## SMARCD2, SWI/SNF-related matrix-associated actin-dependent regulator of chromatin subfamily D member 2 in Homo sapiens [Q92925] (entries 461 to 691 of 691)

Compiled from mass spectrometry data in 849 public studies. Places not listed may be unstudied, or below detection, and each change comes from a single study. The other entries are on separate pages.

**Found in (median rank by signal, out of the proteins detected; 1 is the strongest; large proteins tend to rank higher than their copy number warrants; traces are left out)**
• bone marrow plasma cells | #2700 of 3900 (1 study)
• Ewing sarcoma cells | #3700 of 7300 (1 study)
• oral squamous cell carcinoma | #2900 of 4600 (1 study)
• kidney tubulointerstitium | #3600 of 6800 (1 study)
• A549 cells (Homo sapiens with Influenza B virus) | #3200 of 5300 (1 study)
• tumor | #3500 of 6200 (1 study)
• medulloblastoma tumor | #4000 of 8300 (1 study)
• nasal epithelium ALI culture | #2900 of 4300 (1 study)
• kidney | #3500 of 6400 (1 study)
• umbilical vein endothelial cells | #3400 of 5900 (3 studies, 2800 to 4500)
• iPSC-derived myoblasts | #3400 of 5700 (1 study)
• RPE1 cells | #3200 of 5100 (2 studies, 2500 to 3900)
• NIH:OVCAR-3 cells | #3200 of 4900 (1 study)
• placenta barrier model | #3800 of 7000 (1 study)
• BJ-5ta cells | #3700 of 6400 (1 study)
• RD cells | #4000 of 7700 (2 studies, 3500 to 4600)
• SK-N-SH cells (Homo sapiens with Severe acute respiratory syndrome coronavirus 2) | #3100 of 4600 (1 study)
• colon mucosa | #3200 of 4900 (1 study)
• MIA PaCa-2 cells | #3600 of 6100 (7 studies, 3400 to 4500)
• DAOY cells | #3900 of 7000 (1 study)
• skin organoid epidermis | #3900 of 7100 (1 study)
• intestinal epithelial cell monolayers | #3400 of 5500 (1 study)
• Ewing sarcoma xenograft tumors (Homo sapiens with Mus musculus) | #3500 of 5600 (1 study)
• IGROV1 cells | #3400 of 5200 (1 study)
• jejunal enterocytes | #3700 of 6200 (1 study)
• liver spheroids | #3600 of 5900 (1 study)
• A2780 cells | #4100 of 7600 (2 studies, 3500 to 4700)
• intestinal organoid monolayers (Homo sapiens with microbial community) | #3800 of 6300 (1 study)
• KURAMOCHI cells | #3400 of 5100 (1 study)
• ES-2 cells | #3300 of 4800 (1 study)
• cerebral organoids | #3500 of 5400 (1 study)
• medulloblastoma | #4200 of 7700 (2 studies, 3900 to 4500)
• iPSC-derived astrocytes | #4000 of 6900 (3 studies, 2900 to 4000)
• testis | #3700 of 5700 (1 study)
• kidney cortex | #3900 of 6200 (1 study)
• midbrain organoids | #3900 of 6300 (1 study)
• MelJuSo cells | #4100 of 6700 (1 study)
• thoracic aorta | #4200 of 6800 (1 study)
• jejunal mucosa | #4200 of 6400 (1 study)
• DKFZ-BT66 cells | #3900 of 5700 (1 study)
• GSC456 glioblastoma stem cells | #4400 of 7000 (1 study)
• IMR-90 cells | #4500 of 7500 (1 study)
• synovial fibroblasts | #4100 of 6000 (1 study)
• iPSC-derived retinal pigment epithelium | #4600 of 7600 (1 study)
• SKOV3-IP1 cells | #4200 of 6300 (1 study)
• mammary xenograft tumor (Homo sapiens with Mus musculus) | #4800 of 8100 (1 study)
• iPSC-derived endothelial cells | #4600 of 6700 (1 study)
• iPSC-derived neural cells | #5700 of 8300 (1 study)

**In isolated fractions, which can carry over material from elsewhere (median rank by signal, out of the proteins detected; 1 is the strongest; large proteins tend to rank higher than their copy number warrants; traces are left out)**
• HEK293 cells, chromatin | #540 of 4500 (1 study)
• KBM-7 cells, chromatin | #460 of 3200 (1 study)
• HL-60 cells, nucleus | #400 of 1900 (1 study)
• U2OS cells, nucleus | #530 of 3100 (1 study)
• REH cells, nucleus | #400 of 1400 (1 study)
• KOPN-8 cells, cell surface | #510 of 2100 (1 study)
• foreskin fibroblasts, nucleus | #740 of 4500 (1 study)
• BEL-1 cells, cell surface | #550 of 2300 (1 study)
• RPE1 cells, chromatin | #790 of 4600 (1 study)
• BV-173 cells, cell surface | #660 of 2500 (1 study)
• HCT116 cells, nucleus | #750 of 3100 (4 studies, 520 to 1000)
• SEM cells, cell surface | #670 of 2400 (1 study)
• fibroblasts, nucleus (Homo sapiens with Murine respirovirus) | #1200 of 6600 (1 study)
• BEAS-2B cells, nucleus | #870 of 3600 (1 study)
• Huh7 cells, nucleus | #960 of 4200 (1 study)
• fibroblasts, nucleus | #1200 of 6600 (1 study)
• SU-DHL-5 cells, chromatin | #880 of 3400 (1 study)
• HEK293 cells, soluble fraction | #1000 of 4200 (1 study)
• BLaER1 cells, chromatin | #1100 of 4800 (1 study)
• RPMI 8226 cells, cell surface | #960 of 3400 (1 study)
• MDA-MB-231 cells, nucleus | #1100 of 4600 (1 study)
• AMO-1 cells, cell surface | #940 of 3300 (1 study)
• HEK293 cells, Sarkosyl-soluble fraction | #1000 of 3300 (1 study)
• K562 cells, NP-40-soluble fraction | #1300 of 5400 (1 study)
• HEK293F cells, nucleus | #1400 of 5100 (1 study)
• glioblastoma cells, mitochondria-associated membranes | #1700 of 7500 (1 study)
• engineered vascular tissue, ECM-enriched extract (guanidine) | #2100 of 7800 (1 study)

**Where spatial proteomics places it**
• nucleus | NCI-H1975 cells, NCI-H2009 cells, NCI-H727 cells, U2OS cells, HEK293 cells, SGBS adipocytes, SGBS preadipocytes, iNeurons
• chromatin | U2OS cells, THP-1 cells, CFBE41o- cells, A549 cells

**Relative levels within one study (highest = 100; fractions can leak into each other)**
• MCF7 cells 100, SUM149PT cells 75, BT-20 cells 70, HCC1419 cells 70, down to CAL-51 cells 49
• MDA-MB-453 cells 100, SUM185PE cells 82, HCC1599 cells 68, HCC1937 cells 62, down to BT-549 cells 43
• Kupffer cells 100, hepatic stellate cells 16, hepatocytes 15, liver sinusoidal endothelial cells 15
• KOPN-8 cells cell surface 100, BEL-1 cells cell surface 88, SEM cells cell surface 75, BV-173 cells cell surface 59, down to REH cells cell surface 31
• RS4;11 cells 100, MV4-11 cells 81, THP-1 cells 79, PL-21 cells 78, down to SD-1 cells 44
• A375 cells 100, RPMI-7951 cells 91, SK-MEL-1 cells 75, G-361 cells 70, down to SH-4 cells 41
• MOLT-13 cells 100, COG-LL-355h cells 82, Kasumi-10 cells 80, 380 cells 79, down to MOLT-4 cells 44
• SU.86.86 cells 100, KYSE-270 cells 98, TT cells 79, COR-L24 cells 42
• SK-BR-3 cells membranes 100, PNT2 cells membranes 27
• induced pluripotent stem cells 100, iPSC-derived endothelial cells 17, HUVEC 10
• HCT116 cells 100, U2OS cells 64, HEK293T cells 55, RPE1 cells 42
• HepG2 cells 100, HuH-1 cells 100, Hep3B cells 82, HLF cells 75, down to SNU-182 cells 48
• K562 cells 100, MCF7 cells 91, Jurkat cells 86, A431 cells 71, down to SK-MEL-147 cells 29
• HPAC cells 100, Panc 10.05 cells 85, AsPC-1 cells 76, SW1990 cells 67, down to MIA PaCa-2 cells 31
• HuH-1 cells 100, HepG2 cells 100, Hep3B cells 82, HLF cells 75, down to SNU-182 cells 48
• GIN8 cells 100, GIN31 cells 54, GIN28 cells 52, astrocytes 42
• fractions of neural stem cells: nucleus 100, whole 18, cytosol 6

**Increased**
• human A1847 ovarian cancer cells | dBET6-resistant vs parental | 2x (n=4)
• human A673 Ewing sarcoma cells | 3D culture vs 2D adherent culture, control shGFP cells | 1.3x (n=3)
• esophageal biopsies from humans | Barrett's esophagus vs normal esophagus | 3.1x (n=5)
• human HEK293T cells | MG132 vs DMSO in complete medium | 1.6x (n=4)
• human HEK293T cells | MLN4924 vs DMSO in complete medium | 2.2x (n=4)
• human HEK293T cells | MG132 vs DMSO in cysteine-free medium | 2.4x (n=4)
• human HEK293T cells | MLN4924 vs DMSO in cysteine-free medium | 1.8x (n=4)
• human HT-1080 fibrosarcoma cells | miR-940 overexpression vs control pre-miR transfection | 1.5x (n=4)
• human induced pluripotent stem cells 201B7 vs human dermal fibroblasts HDF1388 in culture | iPSC 201B7 vs parental dermal fibroblasts | 2.5x (n=3)
• human Jurkat T cells | activation for 6 h vs unstimulated | 1.6x (n=3)
• liver tissue from patients with hepatocellular carcinoma | hepatocellular carcinoma tumor vs adjacent non-tumor tissue | 2.5x (n=124)
• early-stage non-small cell lung cancer tumours | large cell neuroendocrine carcinoma vs adenocarcinoma | 1.3x (n=10)
• mitochondria isolated from COX4I1-knockout human MOLM-13 leukemia cells | wild-type COX4I1 cDNA vs empty vector | 1.3x (n=3)
• formalin-fixed paraffin-embedded pancreas tissue from people | pancreatoblastoma vs normal | 1.9x (n=9)
• formalin-fixed paraffin-embedded pancreas tissue from people | pancreatoblastoma vs acinar cell carcinoma | 1.6x (n=10)

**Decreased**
• human A375 melanoma cells | vemurafenib (24 h) vs untreated | 1.5x (n=3)
• primary B cells isolated from human peripheral blood and cultured | EBV infection (28 days) vs uninfected | 1.3x (n=3)
• human BT-549 breast cancer cells vs human MCF-10A breast epithelial cells | BT-549 triple-negative breast cancer cells vs non-tumorigenic MCF-10A cells | 2.3x (n=9)
• human cerebral organoids derived from stem cells | day 43 vs day 0 of differentiation | 1.6x (n=4)
• human cerebral organoids derived from stem cells | day 70 vs day 0 of differentiation | 1.8x (n=4)
• human cerebral organoids derived from stem cells | day 120 vs day 0 of differentiation | 1.9x (n=4)
• 10-week cortical organoids differentiated from human induced pluripotent stem cells vs human induced pluripotent stem cells (UCLiOO017-A-1 line) | cortical organoids (IDMA medium) vs undifferentiated iPSCs | quantified only in iPSC (n=3)
• human neural stem cells differentiated in culture for 14 days vs human neural stem cells in culture | 14 days of differentiation (PBS) vs undifferentiated | 2.1x (n=3)
• patient-derived GNS166 glioma stem cells cultured as adherent neural stem cell cultures | 5 µM FRB44 vs untreated | 1.9x (n=4)
• patient-derived GNS166 glioma stem cells cultured as adherent neural stem cell cultures | 5 µM FRB56 vs untreated | 1.8x (n=4)
• human HCC827 lung adenocarcinoma cells | gefitinib-resistant HCC827/GR vs parental HCC827 | 1.9x (n=3)
• induced hepatocytes differentiated from human iPSCs in culture vs human induced pluripotent stem cells | induced hepatocytes vs iPSCs, both control | 1.7x (n=5)
• human hiPSC-derived Ngn2-induced neurons vs human hiPSCs | Ngn2-induced neurons (18 days) vs hiPSCs | 3.6x (n=2)
• H9 human embryonic stem cells differentiating into induced neurons by NGN2 induction | day 2 vs day 0 of neuronal differentiation | 1.5x (n=2)
• H9 human embryonic stem cells differentiating into induced neurons by NGN2 induction | day 4 vs day 0 of neuronal differentiation | 1.8x (n=2)
• H9 human embryonic stem cells differentiating into induced neurons by NGN2 induction | day 6 vs day 0 of neuronal differentiation | 1.8x (n=2)
• H9 human embryonic stem cells differentiating into induced neurons by NGN2 induction | day 8 vs day 0 of neuronal differentiation | 2.3x (n=2); this study has 2 more such comparisons
• human iPSC-derived cells carrying doxycycline-inducible NGN2, cultured feeder-free | day 7 of neuronal induction vs undifferentiated iPSCs | 1.5x (n=3)
• human iPSC-derived cells carrying doxycycline-inducible NGN2, cultured feeder-free | day 14 of neuronal induction vs undifferentiated iPSCs | 2x (n=3)
• human iPSC-derived cardiomyocytes | day 60 vs day 5 of maturation, cTnC D65A mutant | 3.5x (n=3)
• human iPSC-derived endothelial cells vs human induced pluripotent stem cells | iPSC-derived endothelial cells (day 21) vs undifferentiated iPSCs | 4.7x (n=3)
• human KOLF2.1J iPSCs differentiated into neurons in culture | day 10 of neuronal differentiation vs undifferentiated iPSCs | 3.4x (n=5)
• human KOLF2.1J iPSCs differentiated into neurons in culture | day 14 of neuronal differentiation vs undifferentiated iPSCs | 5.6x (n=5)
• human KOLF2.1J iPSCs differentiated into neurons in culture | day 21 of neuronal differentiation vs undifferentiated iPSCs | 5x (n=5)
• human KOLF2.1J iPSCs differentiated into neurons in culture | day 28 of neuronal differentiation vs undifferentiated iPSCs | 6.2x (n=5)
• human Ff-I01 iPSCs differentiated into hepatocyte-like cells in 2D culture | day 11 of differentiation vs day 0 iPSCs | 1.3x (n=3)
• human Ff-I01 iPSCs differentiated into hepatocyte-like cells in 2D culture | day 13 of differentiation vs day 0 iPSCs | 1.5x (n=3)
• human jejunal enteroids derived from adult stem cells | apical-out suspension culture vs Matrigel culture, both in differentiation medium for 6 days | 1.8x (n=4)
• human K029A melanoma cells | chronic BRAF-inhibitor resistant vs parental, both DMSO-treated | 1.6x (n=3)
• NP-40-soluble proteins of human K562 cells | heat shock (0 h recovery) vs mock shock | 2.1x (n=3)
• NP-40-soluble proteins of human K562 cells | heat shock (1 h recovery) vs mock shock | 1.6x (n=3)
• NP-40-soluble proteins of human K562 cells | heat shock (2 h recovery) vs mock shock | 1.8x (n=3)
• NP-40-soluble proteins of human K562 cells | heat shock (3 h recovery) vs mock shock | 1.6x (n=3)
• immortalized human KM155C25 skeletal muscle satellite cells | differentiation day 2 (48 h) vs proliferating myoblasts (day -1) | 1.3x (n=3)
• immortalized human KM155C25 skeletal muscle satellite cells | differentiation day 3 (72 h) vs proliferating myoblasts (day -1) | 1.7x (n=3)
• immortalized human KM155C25 skeletal muscle satellite cells | differentiation day 4 (96 h) vs proliferating myoblasts (day -1) | 1.8x (n=3)
• laser-microdissected cells from FFPE lymph node tissue of a patient with composite lymphoma | classical Hodgkin lymphoma cells vs small lymphocytic lymphoma cells | 2.6x (n=4, technical repeats)
• monocyte-derived myeloid cells from healthy human blood donors vs monocytes from healthy human blood donors | M2 macrophages vs monocytes | 2.2x (n=3)
• human MCF7 breast cancer cells | STARD7 shRNA knockdown vs control shRNA | 1.6x (n=3)
• human MDA-MB-231 breast cancer cells | palbociclib (7 days) vs DMSO, in serum-containing medium | 1.6x (n=2)
• human MDA-MB-231 breast cancer cells | palbociclib (7 days) vs DMSO, serum-free medium for the last 24 h | 1.6x (n=3)
• primary human myotubes differentiated in culture from skeletal muscle myoblasts in serum-free medium | day 10 vs day 1 of differentiation, without IGF1 | quantified only in -IGF1 day 1 (n=4)
• human ReNcell neural stem cells differentiated into neurons | day 8 vs day 0 of neuronal induction, 2D culture | 1.7x (n=2)
• human ReNcell neural stem cells differentiated into neurons | day 18 vs day 0 of neuronal induction, 2D culture | 2.2x (n=2)
• human ReNcell neural stem cells differentiated into neurons | day 3 vs day 0 of neuronal induction, 3D culture | 1.4x (n=2)
• human ReNcell neural stem cells differentiated into neurons | day 8 vs day 0 of neuronal induction, 3D culture | 1.6x (n=2)
• human ReNcell neural stem cells differentiated into neurons | day 18 vs day 0 of neuronal induction, 3D culture | 1.6x (n=2)
• human SH-SY5Y neuroblastoma cells | retinoic acid (7 days) vs vehicle | quantified only in vehicle 7 d (n=3)
• human SH-SY5Y neuroblastoma cells | differentiation for 10 days vs undifferentiated, wild type | 1.7x (n=3)
• human WERI-RB1 retinoblastoma cells | etoposide-resistant WERI-ETOR vs parental WERI-RB1 | 1.8x (n=5)
• human WI-38 fibroblast cells | aging vs control | 2x

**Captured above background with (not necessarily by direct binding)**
• co-immunoprecipitations from human A549-ACE2 cells | anti-SND1 pull-down vs IgG, SARS-CoV-2 infected cells | 2x (n=2)
• streptavidin pull-downs of biotinylated proteins from human ARPE-19 cells stably expressing BirA* fusions | TMEM98-BirA* pull-down vs BirA* alone | 2.3x (n=3)
• BirA fusion streptavidin pull-downs from human CTV-1 cells | PU.1-BirA vs NLS-BirA | 7.9x (n=3)
• BirA fusion streptavidin pull-downs from human CTV-1 cells | PU.1 ΔQ-BirA vs NLS-BirA | 4.2x (n=3)
• engineered vascular tissues (fibrin-based 3D hydrogels) from primary human aortic smooth muscle cells, deglycosylated | guanidine-extracted ECM-enriched fraction vs tissue lysis buffer soluble fraction | 5.9x (n=7)
• BioID streptavidin pull-downs of BirA*-GR from human Flp-In T-REx 293 cells vs streptavidin pull-downs of BirA* control from human Flp-In T-REx 293 cells | BirA*-GR pull-down vs BirA* alone, both with dexamethasone | 100x (n=2)
• anti-HA pull-downs from formaldehyde-crosslinked human HAP1 cells | SRBD1-HA pull-down vs parental cells without HA tag | 2.1x (n=4)
• pull-downs from human HBL-1 DLBCL cells | anti-BCL7A pull-down vs IgG pull-down, cells with wild-type BCL7A | 52x (n=2)
• anti-ARID1A co-immunoprecipitations from human HBLAK urothelial cells | ARID1A antibody pull-down vs IgG control | quantified only in ARID1A IP (n=3)
• immunoprecipitates from human HCT116 colon carcinoma cells | anti-p62 immunoprecipitation vs IgG control, tetrasomy 5 cells with bafilomycin A1 | quantified only in 5/4 p62 BafA1 (n=4)
• anti-GFP pull-downs from human HEK293 cells expressing ZCCHC4-GFP vs anti-GFP pull-downs from human HEK293 cells expressing GFP | ZCCHC4-GFP pull-down vs GFP alone | quantified only in ZCCHC4-GFP (n=6)
• APEX proximity-labelling streptavidin pull-downs from human HEK293 cells expressing mu-opioid receptor | EYA4-APEX vs cytosolic APEX | 6.6x (n=3)
• streptavidin pull-downs of biotinylated proteins from human HEK293 Flp-In T-REx cells expressing Myc-UltraID constructs | full-length RNPS1-UltraID vs NLS-UltraID control | 2.1x (n=4)
• streptavidin pull-downs of biotinylated proteins from human HEK293T cells | C-terminal BirA-PAX3-FOXO1 proximity labelling vs BirA alone | quantified only in C-BirA PAX3-FOXO1 (n=4)
• human 293T cells | organic solvent extraction of cross-linked nucleic acid-protein complexes vs total cell lysate | 5.1x (n=3)
• human 293T cells expressing APEX2 alone or APEX2-tagged ER exit site components | APEX2-SEC13 vs APEX2 alone, in parental cells | quantified only in PAR SEC13 (n=4)
• human 293T cells expressing APEX2 alone or APEX2-tagged ER exit site components | APEX2-SEC13 vs APEX2 alone, in TECPR2 mutant cells | quantified only in MUT SEC13 (n=4)
• streptavidin pull-downs from human HEK293T cells expressing miniTurbo | G4PID pull-down vs miniTurbo alone | 3x (n=3)
• nuclear extracts of human embryonic stem cell-derived retinal pigmented epithelium (hES-RPE) cells | BRG1 immunoprecipitation vs IgG control | quantified only in BRG1 IP (n=3)
• anti-AAK1 immunoprecipitates from human hTERT RPE1 cells | anti-AAK1 IP from wild-type vs AAK1 knockout cells | quantified only in wild-type IP (n=4)
• RNA-binding protein pull-downs from human Jurkat T cells co-incubated with EVs from RBE cells | EV RNA-tagged pull-down vs control, 1 h co-incubation | 2.4x (n=3)
• ChIP pull-downs of crosslinked chromatin from human Jurkat cells | MYB ChIP vs IgG ChIP, both DMSO-treated | 4.1x (n=4)
• ChIP pull-downs of crosslinked chromatin from human Jurkat cells | MYB ChIP vs IgG ChIP, both dTAG-treated | 5.3x (n=4)
• RIME pull-downs from human LNCaP prostate cancer cells | ARNTL pull-down vs IgG, cells treated with enzalutamide for 48 h | 2.1x (n=4)
• co-immunoprecipitations from nuclear fractions of human LNCaP-AR cells | anti-BAF155 pull-down vs rabbit IgG control | quantified only in BAF155 LNCaP-AR (n=2)
• anti-FLAG pull-downs from human MCF10A cells | ARID1A bait pull-down vs no-bait control, both etoposide-treated | 75x (n=3)
• anti-FLAG pull-downs from human MCF7 cells | ARID1A bait pull-down vs no-bait control, both etoposide-treated | 210x (n=3)
• streptavidin pull-downs of biotinylated proteins from human MCF7 cells | MAF short isoform-BioID2-HA pull-down vs myc-BioID2 alone | 11x (n=2)
• streptavidin pull-downs of biotinylated proteins from human MCF7 cells | myc-BioID2-MAF short isoform pull-down vs myc-BioID2 alone | 10x (n=2)
• anti-Flag BAR pull-downs from human MCF7-Tet-Off cells with inducible ERα-Flag | ERα-Flag BAR without doxycycline vs with doxycycline (ERα-Flag silenced) | 3.2x (n=3)
• RIME pull-downs from human MCF-7 cells | ERα pull-down vs IgG, both DMSO-treated | quantified only in ER DMSO (n=4)
• RIME pull-downs from human MCF-7 cells | ERα pull-down vs IgG, both dTRIM24-treated | quantified only in ER dTRIM24 (n=4)
• RIME pull-downs from human MCF7 cells | anti-ER pull-down vs rabbit IgG, both DMSO-treated | quantified only in ER DMSO (n=4)
• RIME pull-downs from human MCF7 cells | anti-ER pull-down vs rabbit IgG, both Nutlin-treated | 6.3x (n=4)
• anti-IgG, anti-CXXC1 and anti-SETD1 immunoprecipitations from human multiple myeloma cells | CXXC1 pull-down vs IgG control | 4.5x (n=4)
• anti-EVI1 immunoprecipitates from nuclear lysates of human MUTZ3 cells vs IgG control immunoprecipitates from nuclear lysates of human MUTZ3 cells | EVI1 IP vs IgG IP, in 4x PLASS control cells | quantified only in EVI1 IP PLASS (n=3)
• neutravidin pull-downs of biotinylated proteins from human NB4 cells expressing BirA ligase | C/EBPα p42-BirA vs BirA alone | 3.1x (n=8)
• anti-EdU/streptavidin pull-downs of repaired chromatin from hTert-immortalised human skin fibroblasts | UVC-irradiated EdU-labelled vs non-irradiated EdU-labelled | 3.1x (n=3)
• anti-EdU/streptavidin pull-downs of repaired chromatin from hTert-immortalised human skin fibroblasts | UVC-irradiated EdU-labelled vs UVC-irradiated unlabelled | 3.9x (n=3)
• anti-ARID1A co-immunoprecipitations from human UROtsa urothelial cells | ARID1A antibody pull-down vs IgG control | 1400x (n=3)
• RIME chromatin pull-downs from human VCaP cells | SUMO2/3 pull-down vs IgG control pull-down, vehicle-treated | quantified only in SUMO DMSO vehicle (n=3)
• RIME chromatin pull-downs from human VCaP cells | AR pull-down vs normal rabbit serum control pull-down, both with DHT for 2 h | quantified only in AR DMSO DHT (n=3)

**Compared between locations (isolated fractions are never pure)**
• Homo sapiens | embryonal carcinoma cells vs foreskin fibroblasts | 2.3x higher (n=3)
• Homo sapiens CD4+ T cells | nucleus vs cytosol, resting cells | 3.6x higher (n=3)
• Homo sapiens cultured cells | nucleus vs cytoplasm in mock-infected cells | 19x higher (n=4)
• conditioned medium of human DiFi colorectal cancer cells | supermeres vs extracellular vesicle pellet, 2D culture | quantified only in EV pellet 2D (n=3)
• Homo sapiens | foreskin fibroblasts vs H9 embryonic stem cells | 1.4x lower (n=3)
• Homo sapiens | foreskin fibroblasts vs HS980 embryonic stem cells | 1.5x lower (n=3)
• Homo sapiens foreskin fibroblasts | nuclear vs cytoplasmic fraction, mock-infected | 57x higher (n=3)
• Homo sapiens | HCT116 vs HCT15 cells, both with BSA vehicle | 1.6x higher (n=6)
• Homo sapiens HEK293F cells | nuclear fraction vs cytoplasmic fraction | 14x higher (n=4)
• Homo sapiens | HepG2 cells vs PH5CH hepatocytes | 1.7x higher (n=3)
• Homo sapiens | HUVECs vs iPSCs | 6.5x lower (n=3)
• Homo sapiens iPSC-derived cortical neurons | neurites vs somata, wild-type ZNF804A | 2.7x lower (n=5)
• human neural stem cells | nucleus vs whole cell input | 5.2x higher (n=4)
• human neural stem cells | nucleus vs cytosol | 15x higher (n=4)
• Homo sapiens | whole adipose tissue vs stromal vascular fraction | 1.8x lower (n=7)

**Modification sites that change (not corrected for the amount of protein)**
• S15 phosphorylation (Q92925): human DLD-1 cells | 10% serum (10 min) vs untreated | 1.7x higher (n=4)
• S15 phosphorylation (Q92925): human skin-derived mast cells cultured from skin | SCF (30 min) vs untreated | 2.7x higher (n=3)
• S15 phosphorylation (Q92925): human skin-derived mast cells cultured from foreskin tissue | SCF (30 min) vs untreated | 2.7x higher (n=3)
• S203 phosphorylation (Q92925): human NCI-H358 lung cancer cells | MRTX1257 (72 h) vs DMSO | 1.8x lower (n=4)
• S203 phosphorylation (Q92925): human MIA PaCa-2 pancreatic cancer cells | MRTX1257 (24 h) vs DMSO | 1.4x lower (n=4)
• S203 phosphorylation (Q92925): human PANC-1 pancreatic carcinoma cells | vvDD-IL2 vaccinia virus infection vs mock | 1.3x lower (n=4)
• S203 phosphorylation (Q92925): human pluripotent stem cells differentiating into cerebral organoids | 8 days vs 0 min of differentiation | 1.5x lower (n=4)
• T217 phosphorylation (Q92925): human HCT116 cells | Salmonella infection (30 min) vs uninfected | 2.2x higher (n=3)
• T217 phosphorylation (Q92925): human HCT116 cells | Salmonella infection (2 h) vs uninfected | 1.7x higher (n=3)
• T217 phosphorylation (Q92925): human PANC-1 pancreatic carcinoma cells | vvDD-IL2 vaccinia virus infection vs mock | 1.5x higher (n=4)
• T217 phosphorylation (Q92925): human retinal pigment epithelial cells | okadaic acid vs untreated | 1.3x higher (n=3)
• T217 phosphorylation (Q92925): human SW-480 colorectal adenocarcinoma cells | LB-100 (4 µM, 12 h) vs untreated | 2.3x higher (n=4)
• T217 phosphorylation (Q92925): CMAS knockout THP-1 macrophages stimulated with LPS | lipid-tethered Siglec-9 glycopolypeptide vs vehicle, both with LPS for 5 min | 1.3x higher (n=3)
• T221 phosphorylation (Q92925): human pluripotent stem cells differentiating into cerebral organoids | 8 days vs 0 min of differentiation | 1.7x lower (n=4)